# Proteins of domestic goose (Anser cygnoides) whole blood

Whole blood from domestic goose was digested with trypsin and analysed by LC-MS/MS as a reference for identifying which animal's blood was used in artworks such as East Asian lacquerware. The species-specific peptide sequences of abundant blood proteins allow the source animal to be told apart from cat, cow, dog, hen, human and pig blood.

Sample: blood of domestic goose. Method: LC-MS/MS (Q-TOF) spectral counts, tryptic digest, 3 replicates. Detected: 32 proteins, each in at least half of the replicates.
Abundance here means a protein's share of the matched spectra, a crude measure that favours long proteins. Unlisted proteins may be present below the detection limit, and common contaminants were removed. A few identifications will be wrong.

rank	id	accession	name	organism	amount (ppm)	found_in
1	HBB	C7EM11	Hemoglobin beta A subunit	Anser cygnoides	300000	3/3
2	HBA2	C7EJZ1	Hemoglobin subunit alpha-A	Anser cygnoides	240000	3/3
3	LOC106041911	A0A8B9EC57	Albumin	Anser cygnoides	140000	3/3
4	HBA1	A0A1V0ENC5	Hemoglobin subunit alpha-D	Anser cygnoides	98000	3/3
5	A0A8B9EFS6	A0A8B9EFS6	Apolipoprotein A-I	Anser cygnoides	82000	3/3
6	A0A8B9E0K2	A0A8B9E0K2	Carbonic anhydrase	Anser cygnoides	27000	3/3
7	A0A8B9D1P6	A0A8B9D1P6	Histidine-rich glycoprotein	Anser cygnoides	19000	3/3
8	TUBA1A	P02552	Tubulin alpha-1A chain	Gallus gallus	9500	3/3
9	PRDX1	P0CB50	Peroxiredoxin-1	Gallus gallus	6600	3/3
10	A0A8B9E791	A0A8B9E791	A2ML1 protein	Anser cygnoides	6200	3/3
11	D0EKR3	D0EKR3	Peptidyl-prolyl cis-trans isomerase	Gallus gallus	5900	3/3
12	LOC125182720	A0A8B9EF10	Apolipoprotein A-IV	Anser cygnoides	5300	3/3
13	ACTB	P60706	Actin, cytoplasmic 1	Gallus gallus	5000	3/3
14	H2B-I	P0C1H3	Histone H2B 1/2/3/4/6	Gallus gallus	3700	3/3
15	H4-I	P62801	Histone H4	Gallus gallus	3400	3/3
16	P02263	P02263	Histone H2A-IV	Gallus gallus	3400	3/3
17	P08106	P08106	Heat shock 70 kDa protein	Gallus gallus	3300	3/3
18	VTN	A0A8B9ETJ2	Vitronectin	Anser cygnoides	3100	3/3
19	HPX	A0A8B9EGH7	Hemopexin	Anser cygnoides	3000	3/3
20	TUBB1	A0A8B9ECY9	Tubulin beta chain	Anser cygnoides	2100	3/3
21	A0A8B9ILB0	A0A8B9ILB0	Uncharacterized protein	Anser cygnoides	2000	3/3
22	VIM	P08670	Vimentin	Homo sapiens	1900	3/3
23	HBA1	P69905	Hemoglobin subunit alpha	Homo sapiens	1900	3/3
24	SOD1	A0A8B9DTE4	Superoxide dismutase	Anser cygnoides	1800	2/3
25	A0A8B9D1K0	A0A8B9D1K0	Fetuin B	Anser cygnoides	1500	3/3
26	A2M	A0A8B9DKX2	C-type lectin domain-containing protein	Anser cygnoides	1300	2/3
27	A0A8B9E2K2	A0A8B9E2K2	Ig-like domain-containing protein	Anser cygnoides	1200	2/3
28	A0A8B9E659	A0A8B9E659	Complement C3	Anser cygnoides	1100	3/3
29	P08070	P08070	Tubulin alpha-2 chain	Gallus gallus	620	3/3
30	YWHAE	Q5ZMT0	14-3-3 protein epsilon	Gallus gallus	620	3/3
31	HBB	P68871	Hemoglobin subunit beta	Homo sapiens	590	2/3
32	PEBP1	A0A8B9EIX9	Phosphatidylethanolamine-binding protein 1	Anser cygnoides	440	2/3

Haemoglobin chains, albumin and apolipoprotein A-I lead the list, as expected for whole blood. Histones H2A, H2B and H4 and alpha and beta tubulins also appear; bird red cells keep their nucleus and a marginal band of microtubules, unlike mammalian ones. Several identifications match chicken sequences, reflecting conserved proteins shared between the two birds. Values are percentage shares of the sample's spectra, not absolute amounts, and the three replicates are repeated analyses of one reference blood sample.